Bub1b Mitotic checkpoint serine/threonine-protein kinase BUB1 beta in Mus musculus

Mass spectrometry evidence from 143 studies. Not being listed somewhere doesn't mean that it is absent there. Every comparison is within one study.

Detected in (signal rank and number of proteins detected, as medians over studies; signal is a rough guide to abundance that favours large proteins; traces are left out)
* late 1-cell embryo [#180 of 5200 (2 studies, 130 to 220)]
* MII oocytes [#200 of 5200 (3 studies, 150 to 240)]
* late 2-cell embryo [#210 of 5200 (2 studies, 170 to 250)]
* 1-cell embryo [#140 of 2000 (2 studies, 100 to 180)]
* 2-cell embryo [#180 of 1800 (2 studies, 150 to 220)]
* 4-cell embryo [#210 of 1700 (4 studies, 150 to 250)]
* metaphase II oocytes [#210 of 1600 (1 study)]
* 8-cell embryo [#230 of 1900 (4 studies, 210 to 280)]
* oocytes [#380 of 2800 (4 studies, 88 to 1300)]
* oocytes and preimplantation embryos [#390 of 2600 (1 study)]
* morula [#480 of 2400 (4 studies, 310 to 910)]
* E0771 cells [#1300 of 6000 (1 study)]
* ML-1 cells [#1400 of 7000 (1 study)]
* pre-B cells [#1000 of 3100 (1 study)]
* embryo [#1500 of 5400 (2 studies, 310 to 2600)]
* cerebrospinal fluid [#930 of 1900 (1 study)]
* immortalized macrophages [#1500 of 4900 (1 study)]
* posterior presomitic mesoderm [#1800 of 7400 (1 study)]
* MH22a cells [#1800 of 6300 (1 study)]
* anterior presomitic mesoderm [#2000 of 7500 (1 study)]
* lung adenocarcinoma cells [#1800 of 5500 (1 study)]
* somites [#2100 of 7500 (1 study)]
* B cells [#2100 of 7500 (1 study)]
* B16-F10 cells [#2200 of 7400 (1 study)]
* Th2 cells [#2200 of 7200 (2 studies, 2100 to 2400)]
* Th17 cells [#2100 of 6000 (1 study)]
* embryonic stem cells [#1900 of 5000 (23 studies, middle half 1400 to 2600)]
* blood progenitor cells [#2500 of 8300 (1 study)]
* MutuDC cells [#2200 of 6400 (1 study)]
* blastocyst [#2000 of 5100 (2 studies, 1500 to 2500)]
* activated CD4+ T cells [#2000 of 4800 (1 study)]
* bone marrow [#2500 of 7600 (2 studies, 1800 to 3200)]
* spermatocytes [#2400 of 7000 (1 study)]
* spermatogonia [#2300 of 5900 (2 studies, 2200 to 2400)]
* CD8+ T cells [#2400 of 6800 (7 studies, 1500 to 4000)]
* bone marrow inflammatory monocytes [#2400 of 6700 (1 study)]
* BV-2 cells [#2400 of 6200 (3 studies, 2100 to 4700)]
* full-grown oocytes [#1800 of 3200 (2 studies, 1300 to 2200)]
* round spermatids [#2500 of 6100 (2 studies, 2400 to 2700)]
* subcutaneous white adipose tissue [#2500 of 6100 (1 study)]
* pancreatic cancer organoids [#2300 of 5100 (1 study)]
* head [#2500 of 5800 (1 study)]
* embryo head [#2900 of 7400 (1 study)]
* lymph node T cells [#2800 of 7000 (1 study)]
* T cells [#2800 of 6800 (2 studies, 2400 to 3200)]
* KPK cells [#2100 of 3700 (1 study)]
* Hepa 1-6 cells [#3000 of 7800 (1 study)]
* bone marrow-derived macrophages [#2800 of 6300 (3 studies, 1700 to 4000)]
* embryonic fibroblasts [#2900 of 6700 (13 studies, middle half 2500 to 3400)]
* stomach [#3000 of 7100 (1 study)]
* immortalized bone marrow-derived macrophages [#2700 of 5700 (2 studies, 1600 to 3800)]
* γδT17 cells [#2800 of 6100 (1 study)]
* Ba/F3 cells [#2600 of 5300 (2 studies, 2200 to 3100)]
* CLU177 cells [#2300 of 4100 (1 study)]
* gastruloids [#2600 of 5000 (1 study)]
* gonadal adipose tissue [#3000 of 6400 (1 study)]
* large intestine [#3300 of 7300 (1 study)]
* cytotoxic T cells [#3200 of 6600 (5 studies, 2800 to 4100)]
* retinal progenitor cells [#2800 of 4700 (1 study)]
* activated splenocytes [#2900 of 5000 (1 study)]
* NIH-3T3 cells [#3300 of 6800 (2 studies)]
* neocortex [#2900 of 5100 (1 study)]
* CD4+ T cells [#3400 of 7100 (3 studies, 3100 to 4000)]
* bone marrow monocytes [#2700 of 4200 (1 study)]
* T-cell blasts [#2700 of 4100 (1 study)]
* pluripotent stem cells [#3500 of 7000 (1 study)]
* Pfa1 cells [#2700 of 4100 (1 study)]
* mini-oocytes [#3300 of 6000 (1 study)]
* testis [#3900 of 8400 (5 studies, 2400 to 4600)]
* CGR8 cells [#3400 of 6000 (1 study)]
* small cell lung cancer cells [#3500 of 5700 (1 study)]
* colon epithelial cells [#3300 of 4700 (1 study)]
* Neuro-2a cells [#4100 of 7200 (2 studies, 3900 to 4400)]
* BMA3.1A7 cells [#3600 of 5500 (1 study)]
* spleen [#4400 of 7800 (2 studies, 3000 to 5900)]
* mast cells [#4100 of 6600 (1 study)]
* mIMCD3 cells [#3800 of 5400 (1 study)]
* J774A.1 cells [#4000 of 5900 (1 study)]
* muscle stem cells [#4300 of 6900 (1 study)]
* thymus [#4800 of 8000 (1 study)]
* IMG microglial cells [#5100 of 8300 (1 study)]
* spinal cord stem cell cultures [#5100 of 7700 (1 study)]

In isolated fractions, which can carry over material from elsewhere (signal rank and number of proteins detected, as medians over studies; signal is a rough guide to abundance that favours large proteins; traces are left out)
* T-cell blasts, exosomes [#530 of 3100 (1 study)]
* stem cells, chromatin [#970 of 4600 (1 study)]
* T-cell blasts, T-cell immunological synaptosomes [#870 of 3300 (1 study)]

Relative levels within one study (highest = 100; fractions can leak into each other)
* 1-cell embryo 100, metaphase II oocytes 86, 2-cell embryo 78, 4-cell embryo 62, down to morula 19
* late 1-cell embryo 100, late 2-cell embryo 93, MII oocytes 92, 4-cell embryo 83, down to blastocyst 9
* heart 100, skeletal muscle 95, kidney 62, lung 59, down to brain 27
* fractions of neural stem cells: cytosol 100, whole 95, nucleus 31

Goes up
* primary B cells from mouse lymph nodes; activated vs naive: quantified only in Activated control (n=3)
* CD19+ B cells sorted from lymph nodes of adult C57BL/6 mice; LPS and IL-4 (24 h) vs naive: quantified only in LPS + IL-4 (n=3)
* B cells purified from lymph nodes of adult C57BL/6 mice; anti-CD40 (40 h) vs naive: quantified only in CD40 (n=3)
* B cells purified from lymph nodes of adult C57BL/6 mice; anti-CD40 + IL-4 (40 h) vs naive: quantified only in CD40 + IL-4 (n=3)
* B cells purified from lymph nodes of adult C57BL/6 mice; anti-IgM (40 h) vs naive: quantified only in IgM (n=3)
* B cells purified from lymph nodes of adult C57BL/6 mice; anti-IgM + anti-CD40 (40 h) vs naive: quantified only in IgM + CD40 (n=3); this study has 2 more such comparisons
* activated OT-1 CD8 T cells expanded in culture from mouse lymph nodes, fixed and sorted by cell cycle phase; late G1 (high phospho-Rb) vs G0/early G1 (low phospho-Rb): 1.9x (n=3)
* activated OT-1 CD8 T cells expanded in culture from mouse lymph nodes, fixed and sorted by cell cycle phase; S phase vs late G1 phase: 2.3x (n=3)
* activated OT-1 CD8 T cells expanded in culture from mouse lymph nodes, fixed and sorted by cell cycle phase; G2 and M phase vs late G1 phase: 3.1x (n=3)
* CD8+ T cells from wild-type mice; CD3/CD28 stimulation for 48 h vs not stimulated, Foxk1 knockout: quantified only in KO 48 h (n=4)
* mouse embryonic stem cells (E14TG2a) differentiated towards epiblast-like cells; 24 h of epiblast-like cell induction vs untreated: 1.7x (n=4)
* mouse E14Tg2a embryonic stem cells; serum/LIF steady state vs 2iL ground state: 1.6x (n=3)
* mouse E14Tg2a embryonic stem cells; 2iL to serum/LIF for 1 day vs 2iL: 1.8x (n=3)
* mouse E14 embryonic stem cells, fixed and sorted by cell cycle phase; G2 and M phase vs G1 phase: 2.9x (n=3)
* oocytes isolated from mouse ovaries; postnatal day 5 vs day 2: 4.2x (n=6)
* oocytes isolated from mouse ovaries; postnatal day 10 vs day 5: 2x (n=6)
* oocytes isolated from mouse ovaries; postnatal day 15 vs day 10: 1.7x (n=6)
* fully grown oocytes of adult mice; metaphase I vs germinal vesicle stage: 8.1x (n=2)
* RAW264.7-Dox-Cas9 mouse macrophage cells with Cas9 induced by doxycycline; Psmb7 knockout vs ROSA control knockout, both stimulated with LPS: 2.1x (n=3)

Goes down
* splenic B cells from Cd23-cre mice activated for 24 h on CD40L-expressing feeder cells with IL-4; Eif4a1 knockout vs wild type: 4.4x (n=3)
* splenic follicular B cells from mice, sorted and activated in culture with anti-IgM and IL-4 for 24 h; Myc knockout vs control: 3.8x (n=3)
* primary B cells from mouse lymph nodes, activated in culture; rapamycin vs no rapamycin, both with anti-IgM + anti-CD40 + IL-4: 11x (n=3)
* splenic CD23+ B cells from mice, purified and stimulated in vitro; TLR9 ligand added vs none, in wild-type B cells stimulated with anti-IgM and anti-CD40: 1.6x (n=4)
* splenic CD23+ B cells from mice, purified and stimulated in vitro; TLR9 ligand added vs none, in Rock1 knockout B cells stimulated with anti-IgM and anti-CD40: 1.8x (n=4)
* mouse Ba/F3 cells expressing FLT3-ITD with the insertion in the juxtamembrane domain; quizartinib (24 h) vs untreated: quantified only in JMD untreated (n=4)
* mouse Ba/F3 cells expressing FLT3-ITD with the insertion in the tyrosine kinase domain; quizartinib (24 h) vs untreated: 2.2x (n=4)
* cultured Kras-driven mouse cancer cells (PMXS vector control line); 24 h starvation vs untreated: 1.3x (n=3)
* mouse embryonic fibroblasts and early iPSC colonies during reprogramming with Yamanaka factors; CYLD-deficient vs wild-type, day 3 of reprogramming: 2.3x (n=3)
* mouse EPP2 pancreatic cancer cells with doxycycline-induced Cas9; Ctu1 knockout vs control, both with 50 nM rapamycin: 1.7x (n=5)
* mouse EPP2 pancreatic cancer cells with doxycycline-induced Cas9; Elp3 knockout vs control, both with 50 nM rapamycin: 1.8x (n=5)
* mouse EPP2 pancreatic cancer cells with doxycycline-induced Cas9; 50 nM rapamycin (40 h) vs DMSO in Ctu1 knockout cells: 1.7x (n=5)
* mouse EPP2 pancreatic cancer cells with doxycycline-induced Cas9; 50 nM rapamycin (40 h) vs DMSO in Elp3 knockout cells: 1.6x (n=5)
* mouse embryonic stem cell-derived gastruloids; 72 h vs 0 h: 1.7x (n=3)
* mouse embryonic stem cell-derived gastruloids; 120 h vs 0 h: 1.7x (n=3)
* J774.2 mouse macrophage cells; Mycobacterium tuberculosis infection (MOI 5, 24 h) vs uninfected: 4.4x (n=3)
* cultured primary mouse mast cells; IgE and IL-33 vs untreated: 1.9x (n=4)
* cultured primary mouse mast cells; IL-4 and IL-33 vs untreated: 2.4x (n=4)
* oocyte-like cells (mini-oocytes) induced in culture from mouse embryonic stem cells vs fully grown oocytes collected from ovaries of mice; 4F mini-oocytes (day 21) vs in vivo fully grown oocytes: 1.9x (n=3)
* oocyte-like cells (mini-oocytes) induced in culture from mouse embryonic stem cells vs fully grown oocytes collected from ovaries of mice; 8F mini-oocytes (day 21) vs in vivo fully grown oocytes: 2.1x (n=3)
* mouse oocytes and pre-implantation embryos, zona pellucida removed; morula vs 8-cell embryo: 2.9x (n=2)
* neocortex lysate of CD-1 mice; E15.5 vs E14: 2.4x (n=3)
* mouse RAW264.7 macrophage cell line; IFN-γ and LPS (24 h) vs untreated: quantified only in M0 untreated (n=3, technical repeats)
* RAW264.7-Dox-Cas9 mouse macrophage cells with Cas9 induced by doxycycline; LPS vs untreated, in ROSA control knockout cells: 2.4x (n=3)
* sorted male germ cells from mouse testis; round spermatids vs late diplotene spermatocytes: 2.3x (n=3)
* spleen of C57BL/6J mice; 4 weeks vs 1 week of age: 2.5x (n=10)
* spleen of C57BL/6J mice; 8 weeks vs 4 weeks of age: 1.7x (n=10)
* splenic B cells from adult C57BL/6J mice; fluvastatin pre-treatment vs none, both LPS + IL-4 in normal medium: 1.9x (n=4)
* testes of postnatal day 14 mice; Stra8-Cre Rnu11 (U11 snRNA) knockout vs control: 1.5x (n=3)
* in vitro-expanded IL-17-producing γδ T cells from mouse lymph nodes; IL-1β and IL-23 (psoriatic) vs IL-7 alone (homeostatic): 1.7x (n=12)

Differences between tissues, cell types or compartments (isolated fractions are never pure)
* mouse neural stem cells; nucleus vs whole cell input: 2.9x lower (n=4)
* mouse neural stem cells; nucleus vs cytosol: 3.2x lower (n=4)
* Mus musculus T-cell blasts; TIS vs parental cell lysate: 14x higher (n=3)
* Mus musculus T-cell blasts; exosomes vs parental cell lysate: 45x higher (n=3)
* Mus musculus T-cell blasts; TIS vs parental cell lysate: 58x higher (n=3)
* Mus musculus T-cell blasts; exosomes vs parental cell lysate: 7x higher (n=3)

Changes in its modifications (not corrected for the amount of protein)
* S535 phosphorylation (Q9Z1S0): mouse Ba/F3 pro-B cells expressing JAK2; EPO vs untreated, wild-type JAK2: 2x higher (n=4)
* S535 phosphorylation (Q9Z1S0): mouse Ba/F3 pro-B cells expressing JAK2 V617F; Ybx1 shRNA knockdown vs non-targeting shRNA: quantified only in Ybx1 knockdown (n=4)
* S535 phosphorylation (Q9Z1S0): Erk1-knockout, Erk2-null mouse embryonic stem cells expressing analogue-sensitive Erk2 Q103A and inducible cRAF-ErT2; 1-NM-PP1 vs DMSO pretreatment, both with 4OHT induction: 1.6x lower (n=3)